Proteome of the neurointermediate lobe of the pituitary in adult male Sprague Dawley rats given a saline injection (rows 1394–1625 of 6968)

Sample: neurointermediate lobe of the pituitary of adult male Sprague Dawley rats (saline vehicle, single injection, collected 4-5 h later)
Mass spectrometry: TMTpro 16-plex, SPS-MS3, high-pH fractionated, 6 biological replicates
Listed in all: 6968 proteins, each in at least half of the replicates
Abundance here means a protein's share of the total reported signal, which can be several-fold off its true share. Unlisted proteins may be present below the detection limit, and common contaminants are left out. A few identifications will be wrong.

Tcof1: 190 ppm; Ddah2: 190 ppm; Akap2: 190 ppm; Rap1gap: 190 ppm; Csad: 190 ppm; Shmt2: 190 ppm; Tfg: 190 ppm; Zzef1: 190 ppm; Gja1: 190 ppm; Aldoc: 190 ppm; Tes: 190 ppm; Pgap1: 190 ppm; Rps19: 190 ppm; Acsl6: 190 ppm; Cox4i1: 190 ppm; Nqo1: 190 ppm; Pafah2: 190 ppm; Farsa: 190 ppm; Thnsl2: 190 ppm.
Rala: 190 ppm; Hcfc1: 190 ppm; Acbd3: 190 ppm; Sin3a: 190 ppm; Fam120b: 190 ppm; Gclc: 190 ppm; Tsg101: 190 ppm; Scrib: 190 ppm; Ank3: 190 ppm; Spr: 190 ppm; Anxa4: 190 ppm; Lims1: 190 ppm; Dop1b: 190 ppm; Itga1: 190 ppm; Stoml2: 190 ppm; Syt2: 190 ppm; Clic6: 190 ppm; Srsf1: 190 ppm; Tmod2: 190 ppm.
Fhl1: 190 ppm; Nup54: 190 ppm; LOC100362830: 190 ppm; Npc2: 190 ppm; Pkn1: 190 ppm; Cc2d1b: 190 ppm; Psmd8: 190 ppm; Calu: 190 ppm; Hsd17b12: 190 ppm; RGD1311703: 190 ppm; Oxsr1: 190 ppm; Tm9sf2: 190 ppm; Plcl1: 190 ppm; Bsg: 190 ppm; Rpl17: 190 ppm; Gfap: 190 ppm; Nisch: 190 ppm; Dkc1: 190 ppm; Chordc1: 190 ppm.
Naxe: 190 ppm; Hgs: 190 ppm; Cavin2: 190 ppm; Capn6: 190 ppm; Atp8a2: 190 ppm; Phkb: 190 ppm; Trappc11: 190 ppm; Atp6ap2: 190 ppm; Nefl: 180 ppm; Eif2a: 180 ppm; Impa1: 180 ppm; Ccar1: 180 ppm; Lama1: 180 ppm; Rbm14: 180 ppm; Tenm4: 180 ppm; Ube2l3: 180 ppm; Ubqln2: 180 ppm; Atp6ap1: 180 ppm; Ik: 180 ppm.
Asrgl1: 180 ppm; Atl3: 180 ppm; Ppp1cb: 180 ppm; Tbc1d9b: 180 ppm; Rab18: 180 ppm; Crkl: 180 ppm; Cisd3: 180 ppm; Mia2: 180 ppm; Pnma8b: 180 ppm; Cnn1: 180 ppm; Tppp: 180 ppm; Rab35: 180 ppm; Rpl36a: 180 ppm; Ptgr2: 180 ppm; G6pc1: 180 ppm; LOC100910017: 180 ppm; B2m: 180 ppm; Get3: 180 ppm; Hspb1: 180 ppm.
Dmtn: 180 ppm; Tubb6: 180 ppm; Rps8: 180 ppm; Cox5b: 180 ppm; Cryz: 180 ppm; Epb41: 180 ppm; Coasy: 180 ppm; Atp6v1d: 180 ppm; Sorbs2: 180 ppm; Eif3d: 180 ppm; Snx1: 180 ppm; Smarca4: 180 ppm; Ndufv3: 180 ppm; Rab21: 180 ppm; Exoc1: 180 ppm; Eif3i: 180 ppm; LOC103692829: 180 ppm; Samhd1: 180 ppm; Ctps2: 180 ppm.
Rpl19: 180 ppm; Alyref: 180 ppm; Clint1: 180 ppm; Ahsa1: 180 ppm; Nedd8: 180 ppm; Rab6a: 180 ppm; Uqcrb: 180 ppm; Sord: 180 ppm; Rbbp7: 180 ppm; Trio: 180 ppm; Sart1: 180 ppm; Itfg1: 180 ppm; Capns1: 180 ppm; Map2k6: 180 ppm; Slc8a2: 180 ppm; Mapre3: 180 ppm; Scamp1: 180 ppm; Inppl1: 180 ppm; Fxr2: 180 ppm.
Rab3gap1: 180 ppm; Prmt5: 180 ppm; Clstn3: 180 ppm; Trappc10: 180 ppm; Ccdc93: 180 ppm; Gps1: 180 ppm; Man1b1: 180 ppm; Map2k2: 180 ppm; Glo1: 180 ppm; Reck: 180 ppm; Slc2a3: 180 ppm; Bag3: 180 ppm; Rps5: 180 ppm; Abcb7: 180 ppm; Ppfia3: 180 ppm; Dctn3: 180 ppm; Ro60: 180 ppm; Cst3: 180 ppm; Rps25: 180 ppm.
Psmd4: 180 ppm; Eloc: 180 ppm; S100g: 180 ppm; Copg2: 180 ppm; Aplp1: 180 ppm; Stk3: 180 ppm; Psmd14: 180 ppm; Vps53: 170 ppm; Aldh1b1: 170 ppm; Erp29: 170 ppm; Agt: 170 ppm; Msi1: 170 ppm; Plod3: 170 ppm; Serpini1: 170 ppm; Esd: 170 ppm; Rpl8: 170 ppm; Psmb7: 170 ppm; Manf: 170 ppm; Sltm: 170 ppm.
Tm9sf3: 170 ppm; Asap2: 170 ppm; Itih2: 170 ppm; Brcc3: 170 ppm; Gapvd1: 170 ppm; Sec24b: 170 ppm; Tnpo2: 170 ppm; Ykt6: 170 ppm; Ptpn9: 170 ppm; Rab5b: 170 ppm; Plin2: 170 ppm; Acsl3: 170 ppm; Gpx4: 170 ppm; Ndufv2: 170 ppm; Abhd16a: 170 ppm; Rpl34: 170 ppm; Dync1i1: 170 ppm; Fn3krp: 170 ppm; Ogdhl: 170 ppm.
Itpr1: 170 ppm; Rbks: 170 ppm; Oga: 170 ppm; Htt: 170 ppm; Krt7: 170 ppm; Nceh1: 170 ppm; Rplp2: 170 ppm; Hbs1l: 170 ppm; Mcu: 170 ppm; Ewsr1: 170 ppm; Pygm: 170 ppm; Cotl1: 170 ppm; Aimp2: 170 ppm; Uap1l1: 170 ppm; Arpc3: 170 ppm; Ube2v2: 170 ppm; Polr2a: 170 ppm; Ralgapa1: 170 ppm; Limch1: 170 ppm.
Dhrs7b: 170 ppm; Ehd2: 170 ppm; Rps15a: 170 ppm; Prpf40a: 170 ppm; Nup214: 170 ppm; Smu1: 170 ppm; FAM120C: 170 ppm; Grpel1: 170 ppm; Hdac1: 170 ppm; Gnpda1: 170 ppm; Picalm: 170 ppm; Sec13: 170 ppm; LOC120093525: 170 ppm; Ddx6: 170 ppm; Pyroxd2: 170 ppm; Dmxl1: 170 ppm; Niban2: 170 ppm; Dbnl: 170 ppm; Arhgap5: 170 ppm.
Dlg2: 170 ppm; Stx12: 170 ppm; Gmds: 170 ppm; Parva: 170 ppm.